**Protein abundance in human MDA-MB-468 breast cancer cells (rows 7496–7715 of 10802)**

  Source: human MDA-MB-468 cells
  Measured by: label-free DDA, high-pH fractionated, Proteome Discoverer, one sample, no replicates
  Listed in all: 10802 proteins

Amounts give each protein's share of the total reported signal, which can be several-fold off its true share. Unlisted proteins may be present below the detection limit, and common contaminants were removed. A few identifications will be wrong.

Rank	Gene name	Protein id	Protein	Amount (ppm)
7496	ATP2B2	Q01814	Plasma membrane calcium-transporting ATPase 2	3.5
7497	BIRC5	O15392	Baculoviral IAP repeat-containing protein 5	3.5
7498	TMT1B	Q6UX53	Thiol S-methyltransferase TMT1B	3.5
7499	RSAD1	Q9HA92	Radical S-adenosyl methionine domain-containing protein 1, mitochondrial	3.5
7500	HYAL2	Q12891	Hyaluronidase-2	3.5
7501	TTBK2	Q6IQ55	Tau-tubulin kinase 2	3.5
7502	PRR14	Q9BWN1	Proline-rich protein 14	3.5
7503	CADPS	Q9ULU8	Calcium-dependent secretion activator 1	3.5
7504	ARMCX5	Q6P1M9	Armadillo repeat-containing X-linked protein 5	3.5
7505	SETMAR	Q53H47	Histone-lysine N-methyltransferase SETMAR	3.5
7506	RHBDD3	Q9Y3P4	Rhomboid domain-containing protein 3	3.5
7507	PIP4P2	Q8N4L2	Type 2 phosphatidylinositol 4,5-bisphosphate 4-phosphatase	3.5
7508	C1orf43	Q9BWL3	Protein C1orf43	3.5
7509	RAP1GAP2	Q684P5	Rap1 GTPase-activating protein 2	3.5
7510	APOBEC3F	Q8IUX4	DNA dC->dU-editing enzyme APOBEC-3F	3.5
7511	ISCA2	Q86U28	Iron-sulfur cluster assembly 2 homolog, mitochondrial	3.5
7512	MEGF8	Q7Z7M0	Multiple epidermal growth factor-like domains protein 8	3.4
7513	LAMA3	Q16787	Laminin subunit alpha-3	3.4
7514	SETD5	Q9C0A6	Histone-lysine N-methyltransferase SETD5	3.4
7515	CCDC85C	A6NKD9	Coiled-coil domain-containing protein 85C	3.4
7516	TSHZ3	Q63HK5	Teashirt homolog 3	3.4
7517	FCHSD1	Q86WN1	F-BAR and double SH3 domains protein 1	3.4
7518	RGS12	O14924	Regulator of G-protein signaling 12	3.4
7519	NAP1L5	Q96NT1	Nucleosome assembly protein 1-like 5	3.4
7520	ZNF667	Q5HYK9	Zinc finger protein 667	3.4
7521	SLC12A6	Q9UHW9	Solute carrier family 12 member 6	3.4
7522	BRIP1	Q9BX63	Fanconi anemia group J protein	3.4
7523	SNRK	Q9NRH2	SNF-related serine/threonine-protein kinase	3.4
7524	EIF5A2	Q9GZV4	Eukaryotic translation initiation factor 5A-2	3.4
7525	AMMECR1L	Q6DCA0	AMMECR1-like protein	3.4
7526	ENTR1	Q96C92	Endosome-associated-trafficking regulator 1	3.4
7527	EPHX2	P34913	Bifunctional epoxide hydrolase 2	3.4
7528	TMPPE	Q6ZT21	Transmembrane protein with metallophosphoesterase domain	3.4
7529	GATAD1	Q8WUU5	GATA zinc finger domain-containing protein 1	3.4
7530	PNPLA4	P41247	Patatin-like phospholipase domain-containing protein 4	3.4
7531	ARFRP1	Q13795	ADP-ribosylation factor-related protein 1	3.4
7532	FBXL4	Q9UKA2	F-box/LRR-repeat protein 4	3.4
7533	GET1	O00258	Guided entry of tail-anchored proteins factor 1	3.4
7534	SCAP	Q12770	Sterol regulatory element-binding protein cleavage-activating protein	3.4
7535	SEC22A	Q96IW7	Vesicle-trafficking protein SEC22a	3.4
7536	ZNF740	Q8NDX6	Zinc finger protein 740	3.4
7537	JMJD7	P0C870	Bifunctional peptidase and (3S)-lysyl hydroxylase JMJD7	3.4
7538	ATP2C2	O75185	Calcium-transporting ATPase type 2C member 2	3.4
7539	SIAH1	Q8IUQ4	E3 ubiquitin-protein ligase SIAH1	3.4
7540	MTRF1	O75570	Peptide chain release factor 1, mitochondrial	3.4
7541	CAPN13	Q6MZZ7	Calpain-13	3.4
7542	FCSK	Q8N0W3	L-fucose kinase	3.4
7543	WASH2P	Q6VEQ5	WAS protein family homolog 2	3.4
7544	TTC39B	Q5VTQ0	Tetratricopeptide repeat protein 39B	3.4
7545	SLC26A2	P50443	Sulfate transporter	3.4
7546	ANGEL1	Q9UNK9	Protein angel homolog 1	3.4
7547	HACE1	Q8IYU2	E3 ubiquitin-protein ligase HACE1	3.4
7548	ACADL	P28330	Long-chain specific acyl-CoA dehydrogenase, mitochondrial	3.4
7549	IL10RB	Q08334	Interleukin-10 receptor subunit beta	3.4
7550	SMDT1	Q9H4I9	Essential MCU regulator, mitochondrial	3.3
7551	PRR5L	Q6MZQ0	Proline-rich protein 5-like	3.3
7552	CALB2	P22676	Calretinin	3.3
7553	MEIOC	A2RUB1	Meiosis-specific coiled-coil domain-containing protein MEIOC	3.3
7554	ZSCAN31	Q96LW9	Zinc finger and SCAN domain-containing protein 31	3.3
7555	ANGPTL3	Q9Y5C1	Angiopoietin-related protein 3	3.3
7556	RAB3IP	Q96QF0	Rab-3A-interacting protein	3.3
7557	LTBP3	Q9NS15	Latent-transforming growth factor beta-binding protein 3	3.3
7558	CABLES1	Q8TDN4	CDK5 and ABL1 enzyme substrate 1	3.3
7559	SMPD1	P17405	Sphingomyelin phosphodiesterase	3.3
7560	YIF1A	O95070	Protein YIF1A	3.3
7561	P3H3	Q8IVL6	Prolyl 3-hydroxylase 3	3.3
7562	PTPRU	Q92729	Receptor-type tyrosine-protein phosphatase U	3.3
7563	AEBP2	Q6ZN18	Zinc finger protein AEBP2	3.3
7564	N4BP2	Q86UW6	NEDD4-binding protein 2	3.3
7565	UBE2J2	Q8N2K1	Ubiquitin-conjugating enzyme E2 J2	3.3
7566	ZNF507	Q8TCN5	Zinc finger protein 507	3.3
7567	CENPS	Q8N2Z9	Centromere protein S	3.3
7568	COMMD2	Q86X83	COMM domain-containing protein 2	3.3
7569	TMEM41A	Q96HV5	Transmembrane protein 41A	3.3
7570	NEK3	P51956	Serine/threonine-protein kinase Nek3	3.3
7571	FBRSL1	Q9HCM7	Fibrosin-1-like protein	3.3
7572	TEPSIN	Q96N21	AP-4 complex accessory subunit Tepsin	3.3
7573	DAB2	P98082	Disabled homolog 2	3.3
7574	PANK3	Q9H999	Pantothenate kinase 3	3.3
7575	AP5B1	Q2VPB7	AP-5 complex subunit beta-1	3.3
7576	PLEKHH3	Q7Z736	Pleckstrin homology domain-containing family H member 3	3.3
7577	PPP1R15B	Q5SWA1	Protein phosphatase 1 regulatory subunit 15B	3.3
7578	LMBRD2	Q68DH5	G-protein coupled receptor-associated protein LMBRD2	3.3
7579	MPP2	Q14168	MAGUK p55 subfamily member 2	3.3
7580	JPH1	Q9HDC5	Junctophilin-1	3.3
7581	AXL	P30530	Tyrosine-protein kinase receptor UFO	3.3
7582	ACBD7	Q8N6N7	Acyl-CoA-binding domain-containing protein 7	3.3
7583	TPST2	O60704	Protein-tyrosine sulfotransferase 2	3.3
7584	DNAJC30	Q96LL9	DnaJ homolog subfamily C member 30, mitochondrial	3.3
7585	NHS	Q6T4R5	Actin remodeling regulator NHS	3.3
7586	NINJ1	Q92982	Ninjurin-1	3.3
7587	SUCO	Q9UBS9	SUN domain-containing ossification factor	3.3
7588	SLC20A1	Q8WUM9	Sodium-dependent phosphate transporter 1	3.3
7589	MLF2	Q15773	Myeloid leukemia factor 2	3.3
7590	ANXA9	O76027	Annexin A9	3.3
7591	HENMT1	Q5T8I9	Small RNA 2'-O-methyltransferase	3.2
7592	TNK2	Q07912	Activated CDC42 kinase 1	3.2
7593	PRICKLE3	O43900	Prickle planar cell polarity protein 3	3.2
7594	PHYHIPL	Q96FC7	Phytanoyl-CoA hydroxylase-interacting protein-like	3.2
7595	ICOSLG	O75144	ICOS ligand	3.2
7596	SYDE1	Q6ZW31	Rho GTPase-activating protein SYDE1	3.2
7597	FKBPL	Q9UIM3	FK506-binding protein-like	3.2
7598	DYNC2I2	Q96EX3	Cytoplasmic dynein 2 intermediate chain 2	3.2
7599	TRAIP	Q9BWF2	E3 ubiquitin-protein ligase TRAIP	3.2
7600	ANKRD13D	Q6ZTN6	Ankyrin repeat domain-containing protein 13D	3.2
7601	KHDRBS3	O75525	KH domain-containing, RNA-binding, signal transduction-associated protein 3	3.2
7602	GNA12	Q03113	Guanine nucleotide-binding protein subunit alpha-12	3.2
7603	S100PBP	Q96BU1	S100P-binding protein	3.2
7604	LOX	P28300	Protein-lysine 6-oxidase	3.2
7605	NKIRAS1	Q9NYS0	NF-kappa-B inhibitor-interacting Ras-like protein 1	3.2
7606	VIPR1	P32241	Vasoactive intestinal polypeptide receptor 1	3.2
7607	BLOC1S2	Q6QNY1	Biogenesis of lysosome-related organelles complex 1 subunit 2	3.2
7608	EIF2AK1	Q9BQI3	Eukaryotic translation initiation factor 2-alpha kinase 1	3.2
7609	ATG10	Q9H0Y0	Ubiquitin-like-conjugating enzyme ATG10	3.2
7610	N4BP2L2	Q92802	NEDD4-binding protein 2-like 2	3.2
7611	L3HYPDH	Q96EM0	Trans-3-hydroxy-L-proline dehydratase	3.2
7612	TRIM62	Q9BVG3	E3 ubiquitin-protein ligase TRIM62	3.2
7613	POLH	Q9Y253	DNA polymerase eta	3.2
7614	CCDC92	Q53HC0	Coiled-coil domain-containing protein 92	3.2
7615	ID4	P47928	DNA-binding protein inhibitor ID-4	3.2
7616	DALRD3	Q5D0E6	DALR anticodon-binding domain-containing protein 3	3.2
7617	APPBP2	Q92624	Amyloid protein-binding protein 2	3.2
7618	ZNF335	Q9H4Z2	Zinc finger protein 335	3.2
7619	MBTPS2	O43462	Membrane-bound transcription factor site-2 protease	3.2
7620	ING2	Q9H160	Inhibitor of growth protein 2	3.2
7621	JUN	P05412	Transcription factor Jun	3.2
7622	RPP21	Q9H633	Ribonuclease P protein subunit p21	3.2
7623	SEC61G	P60059	Protein transport protein Sec61 subunit gamma	3.2
7624	SH3RF3	Q8TEJ3	E3 ubiquitin-protein ligase SH3RF3	3.2
7625	BFAR	Q9NZS9	Bifunctional apoptosis regulator	3.2
7626	RNF170	Q96K19	E3 ubiquitin-protein ligase RNF170	3.2
7627	MPP1	Q00013	55 kDa erythrocyte membrane protein	3.2
7628	COL1A1	P02452	Collagen alpha-1(I) chain	3.2
7629	SIMC1	Q8NDZ2	SUMO-interacting motif-containing protein 1	3.2
7630	FGD1	P98174	FYVE, RhoGEF and PH domain-containing protein 1	3.1
7631	TBC1D25	Q3MII6	TBC1 domain family member 25	3.1
7632	PANX1	Q96RD7	Pannexin-1	3.1
7633	VPS9D1	Q9Y2B5	VPS9 domain-containing protein 1	3.1
7634	KIF24	Q5T7B8	Kinesin-like protein KIF24	3.1
7635	SNX19	Q92543	Sorting nexin-19	3.1
7636	TAF11	Q15544	Transcription initiation factor TFIID subunit 11	3.1
7637	RNF216	Q9NWF9	E3 ubiquitin-protein ligase RNF216	3.1
7638	PPM1E	Q8WY54	Protein phosphatase 1E	3.1
7639	MFSD4B	Q5TF39	Sodium-dependent glucose transporter 1	3.1
7640	TUBD1	Q9UJT1	Tubulin delta chain	3.1
7641	DUSP14	O95147	Dual specificity protein phosphatase 14	3.1
7642	AOC1	P19801	Diamine oxidase [copper-containing]	3.1
7643	KIAA0930	Q6ICG6	Uncharacterized protein KIAA0930	3.1
7644	CNTLN	Q9NXG0	Centlein	3.1
7645	PWWP2A	Q96N64	PWWP domain-containing protein 2A	3.1
7646	NUDT6	P53370	Nucleoside diphosphate-linked moiety X motif 6	3.1
7647	DACH1	Q9UI36	Dachshund homolog 1	3.1
7648	NMNAT3	Q96T66	Nicotinamide/nicotinic acid mononucleotide adenylyltransferase 3	3.1
7649	MYBL2	P10244	Myb-related protein B	3.1
7650	MSL1	Q68DK7	Male-specific lethal 1 homolog	3.1
7651	GPN2	Q9H9Y4	GPN-loop GTPase 2	3.1
7652	BCL2L14	Q9BZR8	Apoptosis facilitator Bcl-2-like protein 14	3.1
7653	PRMT9	Q6P2P2	Protein arginine N-methyltransferase 9	3.1
7654	ZNF664	Q8N3J9	Zinc finger protein 664	3.1
7655	GAL	P22466	Galanin peptides	3.1
7656	ARHGEF26	Q96DR7	Rho guanine nucleotide exchange factor 26	3.1
7657	ATP9B	O43861	Probable phospholipid-transporting ATPase IIB	3.1
7658	TMC6	Q7Z403	Transmembrane channel-like protein 6	3.1
7659	ANKRD39	Q53RE8	Ankyrin repeat domain-containing protein 39	3.1
7660	TMEM50A	O95807	Transmembrane protein 50A	3.1
7661	YAF2	Q8IY57	YY1-associated factor 2	3.1
7662	TCF7L1	Q9HCS4	Transcription factor 7-like 1	3.1
7663	ZBTB14	O43829	Zinc finger and BTB domain-containing protein 14	3.1
7664	LOXL3	P58215	Lysyl oxidase homolog 3	3.1
7665	TMEM128	Q5BJH2	Transmembrane protein 128	3.1
7666	ZNF576	Q9H609	Zinc finger protein 576	3.1
7667	KMT5B	Q4FZB7	Histone-lysine N-methyltransferase KMT5B	3.1
7668	HROB	Q8N3J3	Homologous recombination OB-fold protein	3.1
7669	ZNF407	Q9C0G0	Zinc finger protein 407	3.1
7670	CYP2J2	P51589	Cytochrome P450 2J2	3.1
7671	AKIRIN2	Q53H80	Akirin-2	3.1
7672	GTF2IRD1	Q9UHL9	General transcription factor II-I repeat domain-containing protein 1	3
7673	SETD9	Q8NE22	SET domain-containing protein 9	3
7674	BMI1	P35226	Polycomb complex protein BMI-1	3
7675	NR2C1	P13056	Nuclear receptor subfamily 2 group C member 1	3
7676	ETS1	P14921	Protein C-ets-1	3
7677	RNF4	P78317	E3 ubiquitin-protein ligase RNF4	3
7678	REV3L	O60673	DNA polymerase zeta catalytic subunit	3
7679	SAGE1	Q9NXZ1	Sarcoma antigen 1	3
7680	MFSD5	Q6N075	Molybdate-anion transporter	3
7681	TCAF2	A6NFQ2	TRPM8 channel-associated factor 2	3
7682	SYN2	Q92777	Synapsin-2	3
7683	LRR1	Q96L50	Leucine-rich repeat protein 1	3
7684	LCOR	Q96JN0	Ligand-dependent corepressor	3
7685	CAPN5	O15484	Calpain-5	3
7686	RGPD2	P0DJD1	RANBP2-like and GRIP domain-containing protein 2	3
7687	SLC16A6	O15403	Monocarboxylate transporter 7	3
7688	MCRIP2	Q9BUT9	MAPK regulated corepressor interacting protein 2	3
7689	SPATA2L	Q8IUW3	Spermatogenesis-associated protein 2-like protein	3
7690	SLC27A6	Q9Y2P4	Long-chain fatty acid transport protein 6	3
7691	PLEKHO2	Q8TD55	Pleckstrin homology domain-containing family O member 2	3
7692	BMP2K	Q9NSY1	BMP-2-inducible protein kinase	3
7693	MNT	Q99583	Max-binding protein MNT	3
7694	UBB	P0CG47	Polyubiquitin-B	3
7695	ZBTB44	Q8NCP5	Zinc finger and BTB domain-containing protein 44	3
7696	ZNF552	Q9H707	Zinc finger protein 552	3
7697	CA13	Q8N1Q1	Carbonic anhydrase 13	3
7698	GLT8D2	Q9H1C3	Glycosyltransferase 8 domain-containing protein 2	3
7699	PDZD2	O15018	PDZ domain-containing protein 2	3
7700	SLC7A6	Q92536	Y+L amino acid transporter 2	3
7701	SATB2	Q9UPW6	DNA-binding protein SATB2	3
7702	PLEKHG2	Q9H7P9	Pleckstrin homology domain-containing family G member 2	3
7703	NUDT18	Q6ZVK8	8-oxo-dGDP phosphatase NUDT18	3
7704	SMPDL3A	Q92484	Cyclic GMP-AMP phosphodiesterase SMPDL3A	3
7705	GMPR	P36959	GMP reductase 1	3
7706	WDR19	Q8NEZ3	WD repeat-containing protein 19	3
7707	GALNT12	Q8IXK2	Polypeptide N-acetylgalactosaminyltransferase 12	3
7708	ARL4C	P56559	ADP-ribosylation factor-like protein 4C	3
7709	CRELD1	Q96HD1	Protein disulfide isomerase CRELD1	3
7710	ZCCHC4	Q9H5U6	rRNA N(6)-adenosine-methyltransferase ZCCHC4	3
7711	TIFA	Q96CG3	TRAF-interacting protein with FHA domain-containing protein A	3
7712	TIMP1	P01033	Metalloproteinase inhibitor 1	3
7713	SPATA33	Q96N06	Spermatogenesis-associated protein 33	3
7714	RHOF	Q9HBH0	Rho-related GTP-binding protein RhoF	3
7715	FRMD6	Q96NE9	FERM domain-containing protein 6	3